**Danio rerio Broad substrate specificity ATP-binding cassette transporter ABCG2c isoform X1 (abcg2c)**

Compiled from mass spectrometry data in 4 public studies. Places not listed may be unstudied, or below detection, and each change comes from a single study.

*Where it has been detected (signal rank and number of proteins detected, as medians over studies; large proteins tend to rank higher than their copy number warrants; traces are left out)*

  larval trunk | no. 1900 of 6800 (1 study)
  PAC2 cells | no. 2800 of 6400 (1 study)
  sperm | no. 2400 of 4700 (1 study)
  liver | no. 3400 of 5200 (1 study)

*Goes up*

  day 28 (late stationary phase) vs day 4 (early exponential phase) [zebrafish PAC2 embryonic cell line cultured cells]: 2-fold (n=3)